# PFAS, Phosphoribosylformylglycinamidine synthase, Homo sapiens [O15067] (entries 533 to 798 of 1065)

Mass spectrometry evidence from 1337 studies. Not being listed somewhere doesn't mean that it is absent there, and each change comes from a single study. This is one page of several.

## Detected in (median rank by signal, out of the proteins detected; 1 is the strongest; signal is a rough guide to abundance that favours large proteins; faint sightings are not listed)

- placenta — no. 980 of 2100 (2 studies, 750 to 1200)
- podocytes — no. 1100 of 2700 (2 studies, 660 to 1600)
- KCNR cells — no. 2000 of 8700 (1 study)
- monocyte-derived mature dendritic cells (Homo sapiens with Human alphaherpesvirus 2) — no. 1300 of 3900 (1 study)
- pelvis bone marrow — no. 1600 of 5500 (1 study)
- low-density neutrophils — no. 1200 of 3200 (1 study)
- iPSC-derived endothelial cells — no. 1800 of 6700 (1 study)
- skin fibroblasts — no. 1400 of 4300 (8 studies, middle half 1000 to 2000)
- intervertebral disc (Homo sapiens with Mycobacterium tuberculosis) — no. 820 of 1400 (1 study)
- neuroepithelial stem cells — no. 1300 of 3200 (1 study)
- MCF7 and T47D cells — no. 1900 of 7400 (1 study)
- testis — no. 1700 of 5700 (1 study)
- embryo — no. 760 of 1200 (1 study)
- HFF-1 cells — no. 1500 of 4700 (4 studies, 1200 to 1700)
- vertebra — no. 1700 of 5700 (1 study)
- HGEK-16 gingival keratinocytes (Homo sapiens with Aggregatibacter aphrophilus with Aggregatibacter actinomycetemcomitans) — no. 1300 of 3300 (1 study)
- brain — no. 1500 of 4700 (5 studies, 1500 to 1800)
- entorhinal cortex — no. 1600 of 4800 (1 study)
- Calu-3 cells (Homo sapiens with Severe acute respiratory syndrome coronavirus 2) — no. 1900 of 7400 (4 studies, 1700 to 2300)
- vertebra bone marrow — no. 1700 of 5400 (1 study)
- pheochromocytoma cells — no. 1400 of 3600 (1 study)
- patient-derived tumoroids — no. 1800 of 6600 (1 study)
- articular chondrocytes — no. 1900 of 7200 (1 study)
- QH cells — no. 1300 of 3500 (1 study)
- high-grade glioma — no. 1300 of 3500 (2 studies, 1300 to 1400)
- fibroblasts — no. 1700 of 5700 (6 studies, 1300 to 2600)
- MAST109 cells — no. 2100 of 8700 (1 study)
- organotypic epidermis — no. 1900 of 6700 (1 study)
- T47D cells — no. 1500 of 4200 (8 studies, middle half 1000 to 1700)
- blood platelets — no. 1200 of 2600 (2 studies, 1100 to 1200)
- premotor cortex — no. 1400 of 3700 (1 study)
- HFF-1 cells (Homo sapiens with Human betaherpesvirus 5) — no. 1600 of 5100 (1 study)
- adipocytes — no. 1400 of 3700 (2 studies, 860 to 2000)
- breast — no. 1800 of 5900 (3 studies, 1800 to 2400)
- pancreatic tumor — no. 2100 of 8200 (2 studies)
- SK-BR-3 cells — no. 1700 of 5600 (3 studies, 770 to 2500)
- NCI-H660 cells — no. 2300 of 9500 (1 study)
- dermal fibroblasts — no. 1800 of 5700 (7 studies, 750 to 2700)
- C3A cells — no. 1400 of 3400 (1 study)
- double-positive cells — no. 1800 of 5800 (1 study)
- SNU-387 cells — no. 1900 of 6300 (2 studies, 1700 to 2000)
- HPAC cells — no. 1800 of 6100 (1 study)
- HGEK-16 gingival keratinocytes (Homo sapiens with Aggregatibacter aphrophilus) — no. 1400 of 3300 (1 study)
- nasal mucosa — no. 1500 of 4000 (1 study)
- ReN-derived astrocytes — no. 1100 of 2300 (1 study)
- H1944 cells — no. 1200 of 2700 (1 study)
- lung — no. 1600 of 4700 (7 studies, 690 to 2500)
- maternal-fetal contact region — no. 830 of 1200 (1 study)
- HFF-1 cells (Homo sapiens with Monkeypox virus) — no. 1300 of 3000 (1 study)
- gingival fibroblasts (Homo sapiens with Human alphaherpesvirus 1) — no. 1700 of 5200 (1 study)
- brain organoids (Homo sapiens with Oropouche virus) — no. 1700 of 5200 (1 study)
- ARPE-19 cells — no. 2000 of 6600 (2 studies, 1800 to 2100)
- BT-474 cells — no. 1800 of 5800 (4 studies, 1300 to 2000)
- PANC-1 and stellate cell co-culture — no. 1100 of 2200 (1 study)
- exocrine pancreas — no. 1900 of 5800 (2 studies, 1600 to 2200)
- myoblasts — no. 1300 of 2700 (2 studies, 690 to 1800)
- skull — no. 1600 of 4200 (2 studies, 1500 to 1700)
- MRC-5 cells (Homo sapiens with Simian adenovirus Y25 with Severe acute respiratory syndrome coronavirus 2) — no. 1900 of 5900 (1 study)
- HT-29 cells — no. 2100 of 7500 (5 studies, 820 to 2900)
- myotubes — no. 1400 of 3500 (2 studies, 770 to 2100)
- HK-2 cells — no. 1700 of 4600 (2 studies, 240 to 3100)
- right atrium — no. 1800 of 5200 (2 studies)
- NIH:OVCAR-3 cells — no. 1700 of 4900 (1 study)
- occipital cortex — no. 1500 of 3800 (1 study)
- 451Lu cells — no. 1600 of 4000 (1 study)
- UMRC-2 cells — no. 1200 of 2400 (1 study)
- esophagus — no. 1900 of 5800 (3 studies, 1400 to 2200)
- OKF6/TERT1 cells — no. 1600 of 4100 (1 study)
- lung microvascular endothelial cells — no. 1700 of 4600 (1 study)
- pelvis — no. 1800 of 5400 (1 study)
- lung tumor — no. 1700 of 4700 (5 studies, 670 to 3300)
- Capan-2 cells — no. 1800 of 4900 (1 study)
- HCA2 fibroblasts — no. 1100 of 2000 (1 study)
- colon mucosa — no. 1500 of 3700 (4 studies, 1200 to 1800)
- CD8+ CAR-T cells — no. 2000 of 6400 (1 study)
- hepatocytes — no. 1600 of 4100 (5 studies, 1400 to 3100)
- melanoma tumor — no. 1300 of 2700 (1 study)
- circulating osteoprogenitor cells — no. 1400 of 2900 (1 study)
- hTERT-BJ-5ta fibroblasts — no. 1200 of 2300 (1 study)
- glioblastoma tumor — no. 1400 of 3100 (1 study)
- left ventricle myocardium — no. 1300 of 2700 (1 study)
- colon — no. 1700 of 4400 (6 studies, 580 to 2700)
- regulatory T cells — no. 1400 of 3100 (1 study)
- right ventricle myocardium — no. 1300 of 2600 (1 study)
- A431 cells — no. 2000 of 6200 (4 studies, 1600 to 2700)
- jejunal mucosa — no. 2000 of 6400 (1 study)
- HGEK-16 gingival keratinocytes — no. 1400 of 3100 (1 study)
- urothelial tumoroids — no. 1600 of 3800 (1 study)
- liver — no. 1800 of 4700 (19 studies, middle half 1500 to 2600)
- SF188 cells — no. 1400 of 2800 (1 study)
- CD3+ T cells — no. 1400 of 3100 (1 study)
- keratinocytes — no. 1600 of 4100 (6 studies, 800 to 2400)
- ovarian carcinoma — no. 1700 of 4400 (1 study)
- neurons — no. 2000 of 5800 (1 study)
- MRC-5 cells — no. 2000 of 5900 (1 study)
- skin-derived mast cells — no. 1700 of 4100 (1 study)
- intestine — no. 1300 of 2600 (1 study)
- conventional CD4+ T cells — no. 1400 of 3000 (1 study)
- metastatic pancreatic ductal adenocarcinoma tumor — no. 2200 of 7000 (1 study)
- hippocampal graft (Homo sapiens with Mus musculus) — no. 2300 of 7600 (1 study)
- subcutaneous adipose tissue — no. 1800 of 4800 (2 studies, 1400 to 2200)
- thyroid — no. 1200 of 1900 (1 study)
- tear fluid — no. 1500 of 3100 (4 studies, 790 to 2100)
- mature monocyte-derived dendritic cells (Homo sapiens with human herpesvirus 1) — no. 1600 of 3800 (1 study)
- monocyte-derived macrophages — no. 2000 of 5700 (6 studies, 540 to 3300)
- blood neutrophils — no. 1700 of 4000 (6 studies, 1300 to 1900)
- pancreatic islets — no. 1800 of 4700 (3 studies, 1800 to 2000)
- colorectal adenoma — no. 1900 of 5200 (2 studies, 1900 to 2000)
- left atrium — no. 2000 of 5300 (1 study)
- synovial membrane — no. 2300 of 7000 (1 study)
- exocrine pancreas parenchyma — no. 2100 of 5900 (1 study)
- KGN cells — no. 1700 of 4100 (3 studies, 1500 to 1900)
- endometrium — no. 1700 of 4000 (1 study)
- prostate — no. 1900 of 4700 (2 studies, 1300 to 2400)
- soleus muscle — no. 1900 of 4700 (2 studies, 1700 to 2100)
- iPSC-derived macrophages — no. 2000 of 5300 (3 studies, 1900 to 2100)
- HGEK-16 gingival keratinocytes (Homo sapiens with Aggregatibacter actinomycetemcomitans) — no. 1600 of 3300 (1 study)
- HCT-15 cells — no. 2100 of 5900 (2 studies, 800 to 3400)
- KM12 cells — no. 2000 of 5500 (2 studies, 1300 to 2800)
- thyroid gland — no. 1800 of 4100 (2 studies, 1700 to 1800)
- Calu-3 cells — no. 2400 of 7400 (2 studies, 2200 to 2500)
- THP-1 macrophages — no. 2000 of 5200 (6 studies, 1300 to 3000)
- cardiac microtissue — no. 1600 of 3300 (1 study)
- pancreas — no. 1700 of 3600 (6 studies, 1300 to 2800)
- frontal cortex — no. 1700 of 3900 (4 studies, 1200 to 3100)
- prostate cancer cells — no. 2300 of 7100 (3 studies, 140 to 4000)
- meibomian gland carcinoma cells — no. 1700 of 3800 (1 study)
- HepaRG cells — no. 1300 of 2000 (2 studies, 1200 to 1300)
- gingival crevicular fluid (Homo sapiens with microbial community) — no. 1400 of 2500 (1 study)
- VCaP cells — no. 2200 of 6300 (2 studies, 1800 to 2600)
- temporal lobe — no. 1700 of 3800 (1 study)
- hepatic stellate cells — no. 2300 of 6400 (1 study)
- olfactory bulb — no. 1500 of 2700 (1 study)
- dentate gyrus — no. 2000 of 4900 (1 study)
- infected red blood cells (Plasmodium falciparum with Homo sapiens) — no. 1200 of 1900 (1 study)
- interventricular septum — no. 2100 of 5400 (1 study)
- CaOV3 cells — no. 2000 of 5000 (1 study)
- macrophages — no. 1700 of 3600 (2 studies, 1600 to 1800)
- medulla oblongata — no. 1500 of 2900 (1 study)
- hippocampus — no. 1900 of 4200 (3 studies, 1000 to 2100)
- SU.86.86 cells — no. 2600 of 7900 (1 study)
- colon goblet cells — no. 2400 of 6800 (1 study)
- CFPAC-1 cells — no. 1400 of 2200 (2 studies, 1200 to 1500)
- breast cell lines — no. 1400 of 2300 (1 study)
- skeletal muscle — no. 1500 of 2600 (4 studies, 1100 to 2200)
- olfactory neuroepithelial cells — no. 1600 of 2900 (1 study)
- colorectal tumor — no. 2100 of 5100 (4 studies, 1200 to 3100)
- CD4+CCR6+ T cells — no. 2100 of 5000 (1 study)
- meningioma — no. 1400 of 2100 (1 study)
- kidney — no. 1900 of 3900 (5 studies, 1100 to 2900)
- cerebral cortex — no. 2200 of 5500 (4 studies, 1700 to 2600)
- adipose-derived stem cells — no. 1600 of 3100 (1 study)
- uterine fluid — no. 1500 of 2400 (1 study)
- proximal tubular epithelial cells — no. 2400 of 6400 (1 study)
- BT-20 cells — no. 2300 of 6000 (2 studies, 2300 to 2400)
- heart left ventricle — no. 2500 of 6800 (2 studies, 2000 to 2900)
- cardiac fibroblasts — no. 1500 of 2400 (1 study)
- iPSC-derived dopaminergic neurons — no. 2800 of 8800 (1 study)
- cartilage chondrocytes — no. 1700 of 3100 (1 study)
- transplanted colon organoids — no. 2100 of 4700 (1 study)
- cortical neurons — no. 1400 of 2200 (1 study)
- ascending colon — no. 1500 of 2300 (1 study)
- bronchoalveolar lavage fluid — no. 1400 of 2000 (3 studies, 1100 to 2900)
- CD8+ T cell clones — no. 1700 of 2800 (1 study)
- monocyte-derived dendritic cells — no. 1400 of 2100 (1 study)
- OVCAR-3 cells — no. 2900 of 8700 (2 studies, 1600 to 4200)
- limbal epithelial stem cells — no. 2000 of 4100 (1 study)
- Tig120 fibroblasts — no. 1900 of 3500 (1 study)
- monocytes (Homo sapiens with Zika virus) — no. 1700 of 2800 (1 study)
- neutrophils — no. 1700 of 3100 (4 studies, 1300 to 2600)
- pancreatic stroma — no. 2300 of 5300 (1 study)
- EBC-1 cells — no. 2700 of 7100 (1 study)
- skin — no. 1900 of 3700 (7 studies, 1600 to 3600)
- sperm — no. 2600 of 6800 (2 studies, 2400 to 2800)
- urinary bladder — no. 2200 of 4600 (1 study)
- skeletal muscle myotubes — no. 1900 of 3400 (2 studies, 1500 to 2200)
- placental villi (Homo sapiens with Zika virus) — no. 1800 of 3200 (1 study)
- oral squamous cell carcinoma — no. 2200 of 4600 (1 study)
- monocyte-derived mature dendritic cells (Homo sapiens with Human alphaherpesvirus 1) — no. 2000 of 3900 (1 study)
- induced hepatocytes — no. 2500 of 5900 (1 study)
- coronary artery smooth muscle cells — no. 1900 of 3600 (2 studies, 1900 to 2000)
- cerebellum — no. 1900 of 3500 (4 studies, 1000 to 2300)
- monocyte-derived mature dendritic cells — no. 2000 of 3900 (1 study)
- OV231 cells — no. 2700 of 7200 (1 study)
- 3D bone model — no. 1900 of 3300 (1 study)
- OMM2.3 cells — no. 1900 of 3300 (1 study)
- substantia nigra — no. 2300 of 5000 (2 studies, 1600 to 3000)
- intestinal organoid monolayers (Homo sapiens with microbial community) — no. 2600 of 6300 (1 study)
- myoblasts (Homo sapiens with Zika virus) — no. 1900 of 3300 (1 study)
- brown adipocytes — no. 1800 of 3100 (1 study)
- mature monocyte-derived dendritic cells — no. 2000 of 3800 (1 study)
- ventricular zone — no. 1700 of 2600 (1 study)
- PL45 cells — no. 1600 of 2500 (1 study)
- placental villi — no. 1900 of 3200 (1 study)
- Huh-7 Lunet cells — no. 1700 of 2700 (1 study)
- adrenal medulla — no. 1700 of 2400 (1 study)
- cytotrophoblast progenitor cells — no. 1800 of 2900 (1 study)
- jejunal enterocytes — no. 2600 of 6200 (1 study)
- mature monocyte-derived dendritic cells (Homo sapiens with human herpesvirus 2) — no. 2100 of 3800 (1 study)
- valve interstitial cells — no. 3000 of 7600 (1 study)
- paraganglioma — no. 2000 of 3500 (1 study)
- iPSC-derived midbrain dopaminergic neurons — no. 2800 of 6800 (2 studies, 2800 to 2900)
- dorsolateral prefrontal cortex — no. 1800 of 2800 (1 study)
- aortic valve — no. 2200 of 3800 (1 study)
- prostate cancer organoids — no. 2900 of 7100 (1 study)
- 2-cell embryo — no. 2700 of 6100 (1 study)
- differentiated neurons — no. 2000 of 3200 (1 study)
- astrocytes (Homo sapiens with Severe acute respiratory syndrome coronavirus 2) — no. 2600 of 5600 (1 study)
- head and neck squamous cell carcinoma tumor — no. 3400 of 9200 (1 study)
- primary hepatocytes — no. 2600 of 5400 (2 studies, 2400 to 2800)
- glioblastoma stem cells — no. 2100 of 3400 (1 study)
- heart — no. 2200 of 3600 (2 studies, 1800 to 2500)
- liver metastasis — no. 3000 of 7000 (1 study)
- astrocytes (Homo sapiens with Human immunodeficiency virus 1 with Severe acute respiratory syndrome coronavirus 2) — no. 2700 of 5600 (1 study)
- microglia — no. 3100 of 7200 (1 study)
- left ventricle — no. 2600 of 5000 (5 studies, 1900 to 3300)
- germinal vesicle oocytes — no. 2900 of 6000 (1 study)
- iPSC-derived cardioids — no. 2500 of 4600 (1 study)
- epidermis of skin equivalent — no. 2300 of 3700 (1 study)
- MDA-MB-415 cells — no. 2400 of 4000 (1 study)
- intermediate monocytes — no. 2500 of 4100 (1 study)
- hepatocyte spheroids — no. 2300 of 3400 (2 studies, 2200 to 2300)
- honeycomb cyst airway — no. 2300 of 3500 (1 study)
- anterior lens capsule — no. 2900 of 5500 (1 study)
- liver spheroids — no. 3100 of 5900 (1 study)
- myocardium — no. 3100 of 6000 (1 study)
- skin organoid epidermis — no. 3400 of 7100 (1 study)
- temporal artery — no. 2700 of 4200 (1 study)
- rectal cancer — no. 2700 of 4000 (1 study)
- fibroblasts (Homo sapiens with Human betaherpesvirus 5) — no. 3600 of 6900 (1 study)
- occipital artery — no. 2800 of 4200 (1 study)
- thoracic aorta — no. 4800 of 6800 (1 study)

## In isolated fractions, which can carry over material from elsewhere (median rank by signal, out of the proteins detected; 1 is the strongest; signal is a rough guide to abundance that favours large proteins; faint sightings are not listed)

- MDA-MB-231 cells, sheddome supernatant — no. 110 of 2100 (1 study)
- HNSCC cell lines, culture medium — no. 130 of 3000 (1 study)
- HEK293 cells, cytosol — no. 130 of 2200 (2 studies, 120 to 140)
- fibroblasts, cytosol (Homo sapiens with Murine respirovirus) — no. 230 of 5900 (1 study)
- fibroblasts, cytosol — no. 230 of 6100 (1 study)
- JEG-3 cells, extracellular vesicles — no. 130 of 1600 (1 study)
- SUIT-2 cells, culture medium — no. 160 of 1900 (1 study)
- H1975 cells, culture medium — no. 130 of 1200 (1 study)
- H1703 cells, culture medium — no. 130 of 1100 (1 study)
- DiFi cells, extracellular nanoparticles — no. 160 of 1300 (1 study)
- HEK293 cells, soluble fraction — no. 300 of 4300 (1 study)
- glioblastoma cells, culture medium — no. 240 of 2300 (2 studies, 50 to 430)
- brain microvascular endothelial cells, culture medium — no. 210 of 1700 (1 study)
- K562 cells, NP-40-soluble fraction — no. 370 of 5400 (1 study)
- RKO cells, culture medium — no. 250 of 2200 (1 study)
- JEG-3 cells, extracellular vesicles (Homo sapiens with Zika virus) — no. 220 of 1600 (1 study)
- MDA-MB-231 cells, culture medium — no. 290 of 2800 (2 studies, 280 to 300)
- naive pluripotent stem cells, chromatin — no. 410 of 5600 (1 study)
- HEK293T cells, polyG inclusions — no. 130 of 520 (1 study)
- iPSC-derived cortical neurons, insoluble fraction — no. 330 of 3200 (1 study)
- PANC-1 cells, culture medium — no. 310 of 2800 (1 study)
- MEG-01 cells, secretome — no. 280 of 2300 (1 study)
- Man-13 embryonic stem cells, culture medium — no. 300 of 2300 (1 study)
- MIA PaCa-2 cells, soluble fraction — no. 290 of 2000 (1 study)
- SW1573 cells, culture medium — no. 210 of 970 (1 study)
- LS1034 cells, culture medium — no. 500 of 5700 (1 study)
- MCF-7 cells, extracellular vesicles — no. 300 of 2000 (1 study)
- HPDE cells, culture medium — no. 310 of 2000 (1 study)
- Huh7 cells, cytoplasm — no. 540 of 5700 (1 study)
- Jurkat cells, extracellular vesicles — no. 400 of 3100 (2 studies, 380 to 430)
- U937 cells, culture medium — no. 340 of 2100 (1 study)
- fibroblasts, culture medium — no. 310 of 1700 (1 study)
- LN-308 cells, culture medium — no. 250 of 1100 (1 study)
- blood, depleted of abundant proteins — no. 210 of 710 (1 study)